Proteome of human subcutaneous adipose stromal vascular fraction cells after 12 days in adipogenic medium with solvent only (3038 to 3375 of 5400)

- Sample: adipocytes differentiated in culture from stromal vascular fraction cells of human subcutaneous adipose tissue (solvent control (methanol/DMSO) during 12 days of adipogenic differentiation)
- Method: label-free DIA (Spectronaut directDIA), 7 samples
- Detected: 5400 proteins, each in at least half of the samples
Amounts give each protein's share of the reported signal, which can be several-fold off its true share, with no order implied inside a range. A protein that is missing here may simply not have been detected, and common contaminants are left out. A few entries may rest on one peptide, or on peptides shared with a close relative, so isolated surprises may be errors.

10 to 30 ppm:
AASS (Alpha-aminoadipic semialdehyde synthase, mitochondrial); ABCC4 (ATP-binding cassette sub-family C member 4); ABCF2 (ATP-binding cassette sub-family F member 2); ABCF3 (ATP-binding cassette sub-family F member 3); ABHD10 (Palmitoyl-protein thioesterase ABHD10, mitochondrial); ABHD11 (sn-1-specific diacylglycerol lipase ABHD11); ABHD16A (Phosphatidylserine lipase ABHD16A); ABHD4 ((Lyso)-N-acylphosphatidylethanolamine lipase); ABLIM3 (Actin-binding LIM protein 3); ACBD5 (Acyl-CoA-binding domain-containing protein 5); ACSF3 (Malonate--CoA ligase ACSF3, mitochondrial); ACSS3 (Acyl-CoA synthetase short-chain family member 3, mitochondrial); ACY1 (Aminoacylase-1); ADGRF5 (Adhesion G protein-coupled receptor F5); ADO (2-aminoethanethiol dioxygenase); ADPRH (ADP-ribosylhydrolase ARH1); AFM (Afamin); AGO1 (Protein argonaute-1); AGPAT2 (1-acyl-sn-glycerol-3-phosphate acyltransferase beta); AIFM2 (Ferroptosis suppressor protein 1); ALG11 (GDP-Man:Man(3)GlcNAc(2)-PP-Dol alpha-1,2-mannosyltransferase).
ALG9 (Alpha-1,2-mannosyltransferase ALG9); ALKBH5 (RNA demethylase ALKBH5); ANGPT2 (Angiopoietin-2); ANGPTL2 (Angiopoietin-related protein 2); ANK2 (Ankyrin-2); ANKRD13A (Ankyrin repeat domain-containing protein 13A); ANKRD17 (Ankyrin repeat domain-containing protein 17); ANKZF1 (tRNA endonuclease ANKZF1); APOL3 (Apolipoprotein L3); ARHGEF17 (Rho guanine nucleotide exchange factor 17); ARL2BP (ADP-ribosylation factor-like protein 2-binding protein); ATG9A (Autophagy-related protein 9A); ATP5PF (ATP synthase peripheral stalk subunit F6, mitochondrial); ATP6V0C (V-type proton ATPase 16 kDa proteolipid subunit c); ATXN2 (Ataxin-2); AUH (Methylglutaconyl-CoA hydratase, mitochondrial); BABAM1 (BRISC and BRCA1-A complex member 1); BABAM2 (BRISC and BRCA1-A complex member 2); BCAP29 (B-cell receptor-associated protein 29); BCL2L1 (Bcl-2-like protein 1); BCR (Breakpoint cluster region protein).
BID (BH3-interacting domain death agonist); BOLA3 (BolA-like protein 3); BRCC3 (Lys-63-specific deubiquitinase BRCC36); BRD4 (Bromodomain-containing protein 4); BSCL2 (Seipin); BYSL (Bystin); CARD19 (Caspase recruitment domain-containing protein 19); CASP4 (Caspase-4); CBL (E3 ubiquitin-protein ligase CBL); CCDC93 (Coiled-coil domain-containing protein 93); CD58 (Lymphocyte function-associated antigen 3); CDC16 (Cell division cycle protein 16 homolog); CDK6 (Cyclin-dependent kinase 6); CERS2 (Ceramide synthase 2); CHCHD2 (Coiled-coil-helix-coiled-coil-helix domain-containing protein 2); CHORDC1 (Cysteine and histidine-rich domain-containing protein 1); CHST14 (Carbohydrate sulfotransferase 14); CHTOP (Chromatin target of PRMT1 protein); CHURC1 (Protein Churchill); CIAO1 (Probable cytosolic iron-sulfur protein assembly protein CIAO1); CKMT2 (Creatine kinase S-type, mitochondrial).
CLASP2 (CLIP-associating protein 2); CNOT2 (CCR4-NOT transcription complex subunit 2); CNOT9 (CCR4-NOT transcription complex subunit 9); COG6 (Conserved oligomeric Golgi complex subunit 6); COMMD1 (COMM domain-containing protein 1); COMMD4 (COMM domain-containing protein 4); COMMD6 (COMM domain-containing protein 6); COMMD9 (COMM domain-containing protein 9); CORO7 (Coronin-7); CPA3 (Mast cell carboxypeptidase A); CRYZL1 (Quinone oxidoreductase-like protein 1); CTTNBP2NL (CTTNBP2 N-terminal-like protein); CXCR4 (C-X-C chemokine receptor type 4); CXorf38 (Uncharacterized protein CXorf38); DAP (Death-associated protein 1); DARS2 (Aspartate--tRNA ligase, mitochondrial); DBT (Lipoamide acyltransferase component of branched-chain alpha-keto acid dehydrogenase complex, mitochondrial); DCAF7 (DDB1- and CUL4-associated factor 7); DCAF8 (DDB1- and CUL4-associated factor 8); DCTN5 (Dynactin subunit 5); DCTPP1 (dCTP pyrophosphatase 1).
DCUN1D3 (DCN1-like protein 3); DDI2 (Protein DDI1 homolog 2); DENND10P1 (Putative DENN domain-containing protein 10 B); DFFA (DNA fragmentation factor subunit alpha); DGKA (Diacylglycerol kinase alpha); DHCR24 (Delta(24)-sterol reductase); DHRS3 (Short-chain dehydrogenase/reductase 3); DHX29 (ATP-dependent RNA helicase DHX29); DIP2A (Disco-interacting protein 2 homolog A); DLGAP4 (Disks large-associated protein 4); DNAJA3 (DnaJ homolog subfamily A member 3, mitochondrial); DR1 (Protein Dr1); ECI2 (Enoyl-CoA delta isomerase 2); EEFSEC (Selenocysteine-specific elongation factor); EHHADH (Peroxisomal bifunctional enzyme); EIPR1 (EARP and GARP complex-interacting protein 1); ELP2 (Elongator complex protein 2); ERAP2 (Endoplasmic reticulum aminopeptidase 2); ERGIC2 (Endoplasmic reticulum-Golgi intermediate compartment protein 2); ERGIC3 (Endoplasmic reticulum-Golgi intermediate compartment protein 3); EVA1B (Protein eva-1 homolog B).
EXOC5 (Exocyst complex component 5); FAU (Ubiquitin-like FUBI-ribosomal protein eS30 fusion protein); FBP1 (Fructose-1,6-bisphosphatase 1); FCGRT (IgG receptor FcRn large subunit p51); FCSK (L-fucose kinase); FERMT3 (Fermitin family homolog 3); FILIP1L (Filamin A-interacting protein 1-like); FTSJ3 (pre-rRNA 2'-O-ribose RNA methyltransferase FTSJ3); FXR1 (RNA-binding protein FXR1); GAK (Cyclin-G-associated kinase); GAMT (Guanidinoacetate N-methyltransferase); GCA (Grancalcin); GCLC (Glutamate--cysteine ligase catalytic subunit); GGCX (Vitamin K-dependent gamma-carboxylase); GLRX5 (Glutaredoxin-related protein 5, mitochondrial); GLUL (Glutamine synthetase); GNPDA2 (Glucosamine-6-phosphate deaminase 2); GOSR1 (Golgi SNAP receptor complex member 1); GPD1L (Glycerol-3-phosphate dehydrogenase 1-like protein); GSPT2 (Eukaryotic peptide chain release factor GTP-binding subunit ERF3B); GSTT2 (Glutathione S-transferase theta-2).
GSTZ1 (Maleylacetoacetate isomerase); GTPBP4 (GTP-binding protein 4); HCCS (Holocytochrome c-type synthase); HCLS1 (Hematopoietic lineage cell-specific protein); HDGFL3 (Hepatoma-derived growth factor-related protein 3); HDHD2 (Haloacid dehalogenase-like hydrolase domain-containing protein 2); HMGN5 (High mobility group nucleosome-binding domain-containing protein 5); HPCAL1 (Hippocalcin-like protein 1); HSP90AB4P (Putative heat shock protein HSP 90-beta 4); HSPB2 (Heat shock protein beta-2); HTATSF1 (17S U2 SnRNP complex component HTATSF1); HTT (Huntingtin); IBA57 (Iron-sulfur cluster assembly factor IBA57, mitochondrial); IFITM3 (Interferon-induced transmembrane protein 3); IKBKG (NF-kappa-B essential modulator); ILVBL (2-hydroxyacyl-CoA lyase 2); ITGB2 (Integrin beta-2); KAZN (Kazrin); KDELR3 (ER lumen protein-retaining receptor 3); KIAA2013 (Uncharacterized protein KIAA2013); KIFBP (KIF-binding protein).
LAMTOR5 (Ragulator complex protein LAMTOR5); LANCL2 (LanC-like protein 2); LARP6 (La-related protein 6); LCLAT1 (Lysocardiolipin acyltransferase 1); LEMD3 (Inner nuclear membrane protein Man1); LIMS3 (LIM and senescent cell antigen-like-containing domain protein 3); LPCAT3 (Lysophospholipid acyltransferase 5); LPIN2 (Phosphatidate phosphatase LPIN2); LRCH3 (DISP complex protein LRCH3); LTBP2 (Latent-transforming growth factor beta-binding protein 2); MACROD1 (ADP-ribose glycohydrolase MACROD1); MAP3K4 (Mitogen-activated protein kinase kinase kinase 4); MBP (Myelin basic protein); MCCC2 (Methylcrotonoyl-CoA carboxylase beta chain, mitochondrial); MCFD2 (Multiple coagulation factor deficiency protein 2); MCM6 (DNA replication licensing factor MCM6); MCMBP (Mini-chromosome maintenance complex-binding protein); MEMO1 (Protein MEMO1); METTL26 (Methyltransferase-like 26); MFSD12 (Major facilitator superfamily domain-containing protein 12); MICOS13 (MICOS complex subunit MIC13).
MLYCD (Malonyl-CoA decarboxylase, mitochondrial); MMGT1 (ER membrane protein complex subunit 5); MOCOS (Molybdenum cofactor sulfurase); MORC3 (MORC family CW-type zinc finger protein 3); MPC2 (Mitochondrial pyruvate carrier 2); MPG (DNA-3-methyladenine glycosylase); MRGPRF (Mas-related G-protein coupled receptor member F); MRI1 (Methylthioribose-1-phosphate isomerase); MRPL11 (Large ribosomal subunit protein uL11m); MRPL14 (Large ribosomal subunit protein uL14m); MRPL19 (Large ribosomal subunit protein bL19m); MRPL21 (Large ribosomal subunit protein bL21m); MRPL4 (Large ribosomal subunit protein uL4m); MRPL41 (Large ribosomal subunit protein mL41); MRPL47 (Large ribosomal subunit protein uL29m); MRPL58 (Large ribosomal subunit protein mL62); MRPS22 (Small ribosomal subunit protein mS22); MRPS24 (Small ribosomal subunit protein uS3m); MRPS27 (Small ribosomal subunit protein mS27); MT-ND1 (NADH-ubiquinone oxidoreductase chain 1); MT-ND6 (NADH-ubiquinone oxidoreductase chain 6).
MTMR9 (Myotubularin-related protein 9); NADK2 (NAD kinase 2, mitochondrial); NAV1 (Neuron navigator 1); NAXD (ATP-dependent (S)-NAD(P)H-hydrate dehydratase); NCK2 (Cytoplasmic protein NCK2); NDUFA4L2 (NADH dehydrogenase [ubiquinone] 1 alpha subcomplex subunit 4-like 2); NDUFA7 (NADH dehydrogenase [ubiquinone] 1 alpha subcomplex subunit 7); NDUFAB1 (Acyl carrier protein, mitochondrial); NDUFAF3 (NADH dehydrogenase [ubiquinone] 1 alpha subcomplex assembly factor 3); NFATC4 (Nuclear factor of activated T-cells, cytoplasmic 4); NFIB (Nuclear factor 1 B-type); NFYB (Nuclear transcription factor Y subunit beta); NHP2 (H/ACA ribonucleoprotein complex subunit 2); NKRF (NF-kappa-B-repressing factor); NMT2 (Glycylpeptide N-tetradecanoyltransferase 2); NPEPL1 (Probable aminopeptidase NPEPL1); NRP2 (Neuropilin-2); NTPCR (Cancer-related nucleoside-triphosphatase); NUDCD1 (NudC domain-containing protein 1); NUDT1 (Oxidized purine nucleoside triphosphate hydrolase); NUP153 (Nuclear pore complex protein Nup153).
NUP188 (Nucleoporin NUP188); NUP35 (Nucleoporin NUP35); NUP37 (Nucleoporin Nup37); NUP43 (Nucleoporin Nup43); NUP62 (Nuclear pore glycoprotein p62); OGT (UDP-N-acetylglucosamine--peptide N-acetylglucosaminyltransferase 110 kDa subunit); OSGEP (tRNA N6-adenosine threonylcarbamoyltransferase); OSTM1 (Osteopetrosis-associated transmembrane protein 1); PCDHAC2 (Protocadherin alpha-C2); PDCL (Phosducin-like protein); PDE5A (cGMP-specific 3',5'-cyclic phosphodiesterase); PDE6D (Retinal rod rhodopsin-sensitive cGMP 3',5'-cyclic phosphodiesterase subunit delta); PES1 (Pescadillo homolog); PEX5 (Peroxisomal targeting signal 1 receptor); PFDN4 (Prefoldin subunit 4); PFKFB3 (6-phosphofructo-2-kinase/fructose-2,6-bisphosphatase 3); PGM5 (Phosphoglucomutase-like protein 5); PIGU (GPI-anchor transamidase component PIGU); PIK3R4 (Phosphoinositide 3-kinase regulatory subunit 4); PIP4P1 (Type 1 phosphatidylinositol 4,5-bisphosphate 4-phosphatase); PKN1 (Serine/threonine-protein kinase N1).
PLCG2 (1-phosphatidylinositol 4,5-bisphosphate phosphodiesterase gamma-2); PLSCR4 (Phospholipid scramblase 4); PODXL (Podocalyxin); POLDIP3 (Polymerase delta-interacting protein 3); POLG (DNA polymerase subunit gamma-1); POLR2L (DNA-directed RNA polymerases I, II, and III subunit RPABC5); PPFIBP2 (Liprin-beta-2); PPIF (Peptidyl-prolyl cis-trans isomerase F, mitochondrial); PPIL3 (Peptidyl-prolyl cis-trans isomerase-like 3); PPP1R2 (Protein phosphatase inhibitor 2); PPP1R21 (Protein phosphatase 1 regulatory subunit 21); PPP4C (Serine/threonine-protein phosphatase 4 catalytic subunit); PPP6R3 (Serine/threonine-protein phosphatase 6 regulatory subunit 3); PRKACB (cAMP-dependent protein kinase catalytic subunit beta); PRPF4 (U4/U6 small nuclear ribonucleoprotein Prp4); PRXL2B (Prostamide/prostaglandin F synthase); PSEN1 (Presenilin-1); PSIP1 (PC4 and SFRS1-interacting protein); PSMB10 (Proteasome subunit beta type-10); PTPN9 (Tyrosine-protein phosphatase non-receptor type 9); PTRH2 (Peptidyl-tRNA hydrolase 2, mitochondrial).
PYM1 (Partner of Y14 and mago); QTRT1 (Queuine tRNA-ribosyltransferase catalytic subunit 1); R3HCC1 (R3H and coiled-coil domain-containing protein 1); RABAC1 (Prenylated Rab acceptor protein 1); RAE1 (mRNA export factor RAE1); RARS2 (Probable arginine--tRNA ligase, mitochondrial); RBBP7 (Histone-binding protein RBBP7); RCN2 (Reticulocalbin-2); REEP3 (Receptor expression-enhancing protein 3); RHOT2 (Mitochondrial Rho GTPase 2); RRM1 (Ribonucleoside-diphosphate reductase large subunit); RRP9 (U3 small nucleolar RNA-interacting protein 2); RRS1 (Ribosome biogenesis regulatory protein homolog); RUFY1 (RUN and FYVE domain-containing protein 1); SART1 (U4/U6.U5 tri-snRNP-associated protein 1); SCAMP2 (Secretory carrier-associated membrane protein 2); SCARB1 (Scavenger receptor class B member 1); SEL1L (Protein sel-1 homolog 1); SELENOH (Selenoprotein H); SELENOT (Thioredoxin reductase-like selenoprotein T); SEMA3C (Semaphorin-3C).
SERINC1 (Serine incorporator 1); SFRP2 (Secreted frizzled-related protein 2); SGTB (Small glutamine-rich tetratricopeptide repeat-containing protein beta); SH3BP4 (SH3 domain-binding protein 4); SH3GLB2 (Endophilin-B2); SH3PXD2A (SH3 and PX domain-containing protein 2A); SHC1 (SHC-transforming protein 1); SLC16A2 (Monocarboxylate transporter 8); SLC38A2 (Sodium-coupled neutral amino acid symporter 2); SLC66A3 (Solute carrier family 66 member 3); SNRNP40 (U5 small nuclear ribonucleoprotein 40 kDa protein); SNRPB2 (U2 small nuclear ribonucleoprotein B''); SORT1 (Sortilin); SPPL2B (Signal peptide peptidase-like 2B); SPRYD7 (SPRY domain-containing protein 7); SRP19 (Signal recognition particle 19 kDa protein); STBD1 (Starch-binding domain-containing protein 1); STEAP4 (Metalloreductase STEAP4); STK38 (Serine/threonine-protein kinase 38); STK38L (Serine/threonine-protein kinase 38-like); STS (Steryl-sulfatase).
SVIL (Supervillin); TAP1 (Antigen peptide transporter 1); TATDN1 (Deoxyribonuclease TATDN1); TBC1D10A (TBC1 domain family member 10A); TBC1D13 (TBC1 domain family member 13); TBC1D23 (TBC1 domain family member 23); TBCE (Tubulin-specific chaperone E); TEX10 (Testis-expressed protein 10); TEX264 (Testis-expressed protein 264); TGOLN2 (Trans-Golgi network integral membrane protein 2); THTPA (Thiamine-triphosphatase); TIMM21 (Mitochondrial import inner membrane translocase subunit Tim21); TIMM22 (Mitochondrial import inner membrane translocase subunit Tim22); TM9SF1 (Transmembrane 9 superfamily member 1); TMED4 (Transmembrane emp24 domain-containing protein 4); TMEM179B (Transmembrane protein 179B); TMEM245 (Transmembrane protein 245); TMEM70 (Transmembrane protein 70, mitochondrial); TOM1L2 (TOM1-like protein 2); TRA2A (Transformer-2 protein homolog alpha); TRAPPC2 (Trafficking protein particle complex subunit 2).
TRAPPC2L (Trafficking protein particle complex subunit 2-like protein); TTC27 (Tetratricopeptide repeat protein 27); TUBB3 (Tubulin beta-3 chain); TUBGCP3 (Gamma-tubulin complex component 3); TXNDC9 (Thioredoxin domain-containing protein 9); UBAC2 (Ubiquitin-associated domain-containing protein 2); UBE2E2 (Ubiquitin-conjugating enzyme E2 E2); UBE2J1 (Ubiquitin-conjugating enzyme E2 J1); UBE4B (Ubiquitin conjugation factor E4 B); UBXN6 (UBX domain-containing protein 6); UBXN7 (UBX domain-containing protein 7); UFSP2 (Ufm1-specific protease 2); USP10 (Ubiquitin carboxyl-terminal hydrolase 10); USP24 (Ubiquitin carboxyl-terminal hydrolase 24); VAC14 (Protein VAC14 homolog); VMP1 (Vacuole membrane protein 1); VPS8 (Vacuolar protein sorting-associated protein 8 homolog); WDR18 (WD repeat-containing protein 18); WDR37 (WD repeat-containing protein 37); XPNPEP2 (Xaa-Pro aminopeptidase 2); XPNPEP3 (Xaa-Pro aminopeptidase 3).
ZC3HC1 (Zinc finger C3HC-type protein 1); ZCCHC8 (Zinc finger CCHC domain-containing protein 8).